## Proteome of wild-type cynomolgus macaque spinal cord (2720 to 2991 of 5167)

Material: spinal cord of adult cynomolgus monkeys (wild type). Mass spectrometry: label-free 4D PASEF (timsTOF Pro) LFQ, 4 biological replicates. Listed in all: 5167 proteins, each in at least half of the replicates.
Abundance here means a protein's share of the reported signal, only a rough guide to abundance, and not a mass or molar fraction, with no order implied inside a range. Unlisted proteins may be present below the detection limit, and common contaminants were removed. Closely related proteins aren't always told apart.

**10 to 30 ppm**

| gene name | protein |
| --- | --- |
| A0A2K5UZ23 | Transmembrane protein 120A |
| A0A2K5V4Z7 | Ankyrin repeat and sterile alpha motif domain containing 1B |
| A0A7N9CCR9 | Proline dehydrogenase |
| A0A7N9D3N0 | Ig-like domain-containing protein |
| A0A7N9DB46 | Ig-like domain-containing protein |
| ABHD11 | Abhydrolase domain containing 11 |
| ACOT8 | Acyl-CoA thioesterase 8 |
| ADAR | Adenosine deaminase RNA specific |
| ADGRL3 | Adhesion G protein-coupled receptor L3 |
| AGT | Angiotensinogen |
| AMN1 | Antagonist of mitotic exit network 1 homolog |
| AMT | Aminomethyltransferase |
| ANO10 | Anoctamin |
| APIP | Methylthioribulose-1-phosphate dehydratase |
| APLP1 | Amyloid beta precursor like protein 1 |
| APRT | Adenine phosphoribosyltransferase |
| ARHGEF11 | Rho guanine nucleotide exchange factor 11 |
| ARHGEF7 | Rho guanine nucleotide exchange factor 7 |
| ARVCF | ARVCF delta catenin family member |
| ATG7 | Ubiquitin-like modifier-activating enzyme ATG7 |
| ATP2C1 | Calcium-transporting ATPase |
| ATP5PB | ATP synthase subunit b |
| BCLAF1 | BCL2 associated transcription factor 1 |
| BST1 | ADP-ribosyl cyclase/cyclic ADP-ribose hydrolase |
| C4BPA | Complement component 4 binding protein alpha |
| CACNA2D2 | Calcium voltage-gated channel auxiliary subunit alpha2delta 2 |
| CALCA | Calcitonin related polypeptide alpha |
| CAMK1 | Calcium/calmodulin dependent protein kinase I |
| CAMKK2 | Calcium/calmodulin dependent protein kinase kinase 2 |
| CAPN5 | Calpain 5 |
| CAPS | Calcyphosine |
| CBFB | Core-binding factor subunit beta |
| CBR4 | Carbonyl reductase 4 |
| CC2D2B | Coiled-coil and C2 domain containing 2B |
| CCDC25 | Coiled-coil domain-containing protein 25 |
| CDK18 | Cyclin dependent kinase 18 |
| CETN2 | Centrin 2 |
| CHMP2A | Charged multivesicular body protein 2A |
| CLIP4 | CAP-Gly domain containing linker protein family member 4 |
| CLVS2 | Clavesin-2 |
| CNOT1 | CCR4-NOT transcription complex subunit 1 |
| COPS7B | COP9 signalosome subunit 7B |
| COX1 | Cytochrome c oxidase subunit 1 |
| CPT1C | carnitine O-palmitoyltransferase |
| CRBN | Protein cereblon |
| CRLF3 | Cytokine receptor like factor 3 |
| CSNK1D | Casein kinase 1 delta |
| DAAM1 | Dishevelled associated activator of morphogenesis 1 |
| DARS2 | Aspartyl-tRNA synthetase 2, mitochondrial |
| DCTN3 | Dynactin complex subunit 22 kDa subunit |
| DEGS1 | sphingolipid 4-desaturase |
| DGKB | Diacylglycerol kinase |
| DHRS7 | Dehydrogenase/reductase 7 |
| DHRS7B | Dehydrogenase/reductase 7B |
| DHX36 | RNA helicase |
| DIP2C | Disco interacting protein 2 homolog C |
| DMD | Dystrophin |
| DOCK9 | Dedicator of cytokinesis 9 |
| DPP10 | Dipeptidyl peptidase like 10 |
| DPY19L1 | Dpy-19 like C-mannosyltransferase 1 |
| DRG1 | Developmentally regulated GTP binding protein 1 |
| DTYMK | dTMP kinase |
| EGM_00206 | CIDE-N domain-containing protein |
| EGM_00281 | ER membrane protein complex subunit 1 |
| EGM_00534 | CAAX prenyl protease |
| EGM_00640 | Thioredoxin domain-containing protein 12 |
| EGM_00721 | Tyrosine-protein kinase |
| EGM_01629 | Torsin-1A-interacting protein 1 |
| EGM_02850 | Choline/ethanolamine kinase |
| EGM_03118 | Actin filament-binding protein frabin |
| EGM_03694 | formyltetrahydrofolate dehydrogenase |
| EGM_03962 | SH3 domain-containing protein |
| EGM_04372 | Dedicator of cytokinesis 10 |
| EGM_04449 | RAMP1 protein |
| EGM_04743 | Son of sevenless homolog 1 |
| EGM_04877 | NFU1 iron-sulfur cluster scaffold homolog, mitochondrial |
| EGM_04893 | Protein FAM136A |
| EGM_05592 | Mitochondrial import inner membrane translocase subunit |
| EGM_05708 | Apoptosis inhibitor 5 |
| EGM_06309 | E3 ubiquitin-protein ligase CBL |
| EGM_06329 | Sortilin-related receptor |
| EGM_06331 | SH3 domain-containing protein |
| EGM_06367 | Sialate O-acetylesterase domain-containing protein |
| EGM_06619 | Nucleoporin Nup188 N-terminal domain-containing protein |
| EGM_07357 | Neuroligin-2 |
| EGM_07708 | Leucine-rich repeat-containing protein 59 |
| EGM_07809 | Dehydrogenase/reductase SDR family member 11 |
| EGM_07815 | Dual specificity protein phosphatase 14 |
| EGM_08230 | NTR domain-containing protein |
| EGM_08282 | RRM domain-containing protein |
| EGM_08307 | WD repeat domain phosphoinositide-interacting protein 3 |
| EGM_08954 | Beta-Ala-His dipeptidase |
| EGM_09360 | RGS19-interacting protein 1 |
| EGM_09451 | non-specific serine/threonine protein kinase |
| EGM_09955 | Bcl-2 Bcl-2 homology region 1-3 domain-containing protein |
| EGM_09962 | U1 small nuclear ribonucleoprotein 70 kDa |
| EGM_10101 | NADH dehydrogenase [ubiquinone] 1 alpha subcomplex subunit 3 |
| EGM_10350 | N-acetyltransferase domain-containing protein |
| EGM_10919 | Programmed cell death protein 10 |
| EGM_11097 | C2 domain-containing protein |
| EGM_11102 | non-specific serine/threonine protein kinase |
| EGM_11140 | Zinc finger RNA-binding protein |
| EGM_11327 | Jupiter microtubule associated homolog 2 |
| EGM_11639 | Nicotinate-nucleotide pyrophosphorylase [carboxylating] |
| EGM_12365 | Tectonin beta-propeller repeat-containing protein 1 |
| EGM_12496 | Coiled-coil-helix-coiled-coil-helix domain-containing protein 2 |
| EGM_12949 | Adenosylhomocysteinase |
| EGM_13114 | UBA domain-containing protein |
| EGM_13185 | phenylalanine--tRNA ligase |
| EGM_13189 | Coagulation factor XIII A chain |
| EGM_13490 | Prefoldin subunit 6 |
| EGM_13526 | peptidylprolyl isomerase |
| EGM_13967 | Costars family protein ABRACL |
| EGM_14840 | CMP/dCMP-type deaminase domain-containing protein |
| EGM_16757 | PH domain-containing protein |
| EGM_17351 | Aspartyl/asparaginyl beta-hydroxylase |
| EGM_17700 | Transformation-related gene 16 protein |
| EGM_18074 | Calcium uniporter protein |
| EGM_18357 | Programmed cell death protein 4 |
| EGM_18409 | RGS domain-containing protein |
| EGM_18915 | Non-histone chromosomal protein HMG-14 |
| EGM_19395 | Signal recognition particle 19 kDa protein |
| EGM_20099 | LUC7 protein |
| EGM_20136 | U6 snRNA-associated Sm-like protein LSm2 |
| EGM_20220 | Ig-like domain-containing protein |
| EGM_20783 | Pyridoxal-dependent decarboxylase domain-containing protein 1 |
| EGM_21222 | Protein jagunal-like protein 1 |
| EIF4G3 | Eukaryotic translation initiation factor 4 gamma 3 |
| EIF5A2 | Eukaryotic translation initiation factor 5A2 |
| EIF5B | Eukaryotic translation initiation factor 5B |
| ELMO2 | Engulfment and cell motility 2 |
| ELP2 | Elongator complex protein 2 |
| EML3 | EMAP like 3 |
| EML4 | EMAP like 4 |
| EPDR1 | Mammalian ependymin-related protein 1 |
| ERI3 | ERI1 exoribonuclease family member 3 |
| ERLEC1 | Endoplasmic reticulum lectin |
| FAHD1 | Fumarylacetoacetate hydrolase domain containing 1 |
| FAIM | Fas apoptotic inhibitory molecule |
| FAM107B | Family with sequence similarity 107 member B |
| FAM114A2 | Family with sequence similarity 114 member A2 |
| FAM120B | Family with sequence similarity 120B |
| FBP1 | fructose-bisphosphatase |
| FOCAD | Focadhesin |
| G7PEZ2 | Catechol O-methyltransferase domain-containing protein 1 |
| G7PVD6 | Jupiter microtubule associated homolog 1 |
| G8F3G5 | CDGSH iron-sulfur domain-containing protein 2 |
| GALC | Galactocerebrosidase |
| GAN | Gigaxonin |
| GANC | Neutral alpha-glucosidase C |
| GATD1 | Glutamine amidotransferase class 1 domain containing 1 |
| GFER | Sulfhydryl oxidase |
| GGH | folate gamma-glutamyl hydrolase |
| GGPS1 | Geranylgeranyl diphosphate synthase 1 |
| GGT7 | Glutathione hydrolase |
| GID8 | GID complex subunit 8 homolog |
| GPSM1 | G protein signaling modulator 1 |
| GSTZ1 | maleylacetoacetate isomerase |
| GUCY1A2 | guanylate cyclase |
| H1-3 | H1.3 linker histone, cluster member |
| HOMER1 | Homer scaffold protein 1 |
| HSPA12B | Heat shock protein family A (Hsp70) member 12B |
| HSPBP1 | Hsp70-binding protein 1 |
| I7GNA2 | Macaca fascicularis brain cDNA clone: QmoA-12108, similar to human cytochrome b5 outer mitochondrial membrane(CYB5-M), mRNA, RefSeq: NM_030579.1 |
| IFI16 | Gamma-interferon-inducible protein 16 |
| IL11RA | Galactose-1-phosphate uridylyltransferase |
| ITSN2 | Intersectin 2 |
| KIF21B | Kinesin family member 21B |
| KIFAP3 | Kinesin associated protein 3 |
| KLHL22 | Kelch-like protein 22 |
| LDHD | Lactate dehydrogenase D |
| LYPLA2 | palmitoyl-protein hydrolase |
| MAGI1 | Membrane associated guanylate kinase, WW and PDZ domain containing 1 |
| MAP2K6 | mitogen-activated protein kinase kinase |
| MARCHF5 | Membrane associated ring-CH-type finger 5 |
| MEGF8 | Multiple EGF like domains 8 |
| MMAB | Metabolism of cobalamin associated B |
| MRPS9 | Mitochondrial ribosomal protein S9 |
| MSMO1 | Methylsterol monooxygenase 1 |
| MTX1 | Metaxin-1 |
| MX1 | MX dynamin like GTPase 1 |
| NAA10 | N-terminal amino-acid N(alpha)-acetyltransferase NatA |
| NARS2 | asparagine--tRNA ligase |
| NES | Nestin |
| NGEF | Neuronal guanine nucleotide exchange factor |
| NLN | Neurolysin |
| NOS1 | Nitric oxide synthase |
| NRBP1 | Nuclear receptor-binding protein |
| NUDT15 | Nudix hydrolase 15 |
| NUDT2 | Bis(5-nucleosyl)-tetraphosphatase [asymmetrical] |
| NUMB | Protein numb homolog |
| PCLO | Piccolo presynaptic cytomatrix protein |
| PDE1C | Phosphodiesterase |
| PDPR | Pyruvate dehydrogenase phosphatase regulatory subunit |
| PDZD8 | PDZ domain containing 8 |
| PGAM5 | PGAM family member 5, mitochondrial serine/threonine protein phosphatase |
| PICK1 | PRKCA-binding protein |
| PIK3C3 | Phosphatidylinositol 3-kinase catalytic subunit type 3 |
| PIK3CA | phosphatidylinositol-4,5-bisphosphate 3-kinase |
| PIK3R1 | Phosphatidylinositol 3-kinase regulatory subunit alpha |
| PITPNC1 | Phosphatidylinositol transfer protein cytoplasmic 1 |
| PLD1 | Phospholipase |
| PLD3 | 5'-3' exonuclease PLD3 |
| PLEKHA5 | Pleckstrin homology domain containing A5 |
| PML | PML nuclear body scaffold |
| POLR2H | DNA-directed RNA polymerases I, II, and III subunit RPABC3 |
| PPP1R11 | E3 ubiquitin-protein ligase PPP1R11 |
| PPP6R3 | Protein phosphatase 6 regulatory subunit 3 |
| PRKAG2 | Protein kinase AMP-activated non-catalytic subunit gamma 2 |
| Q29ZP6 | Myelin-oligodendrocyte glycoprotein |
| Q4R4L6 | Brain cDNA, clone: QflA-12673, similar to human scaffold attachment factor B (SAFB) |
| Q4R5M1 | Serotransferrin |
| RAB24 | RAB24, member RAS oncogene family |
| RCC2 | Regulator of chromosome condensation 2 |
| RMC1 | Regulator of MON1-CCZ1 |
| RNF114 | E3 ubiquitin-protein ligase RNF114 |
| RNF31 | RBR-type E3 ubiquitin transferase |
| ROGDI | Protein rogdi homolog |
| RPL13A | Large ribosomal subunit protein uL13 |
| RPL22 | Large ribosomal subunit protein eL22 |
| RPL7A | Large ribosomal subunit protein eL8 |
| RPLP1 | Ribosomal protein lateral stalk subunit P1 |
| RPTOR | Regulatory associated protein of MTOR complex 1 |
| S100A8 | Protein S100 |
| SCN2A | Sodium channel protein |
| SCRN3 | Secernin 3 |
| SEC23IP | SEC23 interacting protein |
| SGPL1 | Sphingosine-1-phosphate lyase 1 |
| SLC24A2 | Solute carrier family 24 member 2 |
| SLC39A10 | Solute carrier family 39 member 10 |
| SMC3 | Structural maintenance of chromosomes protein |
| SNRPD2 | Small nuclear ribonucleoprotein Sm D2 |
| SNX27 | Sorting nexin 27 |
| SNX9 | Sorting nexin |
| SORBS3 | Sorbin and SH3 domain containing 3 |
| SPCS2 | Signal peptidase complex subunit 2 |
| SPECC1 | Sperm antigen with calponin homology and coiled-coil domains 1 |
| SPHKAP | SPHK1 interactor, AKAP domain containing |
| SPTBN5 | Spectrin beta, non-erythrocytic 5 |
| SRP54 | Signal recognition particle subunit SRP54 |
| SRPK2 | SRSF protein kinase 2 |
| STT3B | dolichyl-diphosphooligosaccharide--protein glycotransferase |
| STX5 | Syntaxin 5 |
| SUMO2 | Small ubiquitin-related modifier 2 |
| SURF4 | Surfeit locus protein 4 |
| SYAP1 | Synapse associated protein 1 |
| TBC1D4 | TBC1 domain family member 4 |
| TBC1D5 | TBC1 domain family member 5 |
| TBCC | Tubulin folding cofactor C |
| TESC | Tescalcin |
| TIMM29 | Translocase of inner mitochondrial membrane 29 |
| TMED4 | Transmembrane p24 trafficking protein 4 |
| TOMM40L | Translocase of outer mitochondrial membrane 40 like |
| TP53BP1 | Tumor protein p53 binding protein 1 |
| TPMT | Thiopurine S-methyltransferase |
| TRA2B | Transformer 2 beta homolog |
| TRAPPC6B | Trafficking protein particle complex subunit 6B |
| TRAPPC8 | Trafficking protein particle complex subunit 8 |
| TRRAP | Transformation/transcription domain associated protein |
| TSPAN15 | Tetraspanin 15 |
| TUBB6 | Tubulin beta chain |
| TXLNA | Taxilin alpha |
| UNK | Unk zinc finger |
| UROD | Uroporphyrinogen decarboxylase |
| VGF | VGF nerve growth factor inducible |
| WDR11 | WD repeat domain 11 |
| WDR77 | WD repeat domain 77 |
| YTHDF3 | YTH domain-containing family protein |
| ZFYVE19 | Zinc finger FYVE-type containing 19 |
| ZFYVE21 | Zinc finger FYVE-type containing 21 |
| ZNRF2 | Zinc and ring finger 2 |

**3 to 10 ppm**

| gene | description |
| --- | --- |
| JUP | Junction plakoglobin |